## yczJ Uncharacterized protein YczJ in Bacillus subtilis

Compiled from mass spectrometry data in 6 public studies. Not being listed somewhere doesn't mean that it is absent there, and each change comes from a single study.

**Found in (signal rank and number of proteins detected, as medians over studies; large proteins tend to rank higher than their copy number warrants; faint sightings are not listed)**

* cultured cells — rank 890 of 1600 (3 studies, 750 to 900)
* pellicle biofilm — rank 1200 of 2500 (1 study)
* spores and germinating cells — rank 1000 of 1500 (1 study)

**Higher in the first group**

* 20 h vs 8 h of biofilm growth — pellicle biofilm of Bacillus subtilis NCIB 3610 — 1.9x (n=3)
* 32 h vs 8 h of biofilm growth — pellicle biofilm of Bacillus subtilis NCIB 3610 — 1.8x (n=3)

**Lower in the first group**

* 3% ethanol (60 min) vs untreated — Bacillus subtilis PY79 wild-type cells — quantified only in WT untreated (n=3)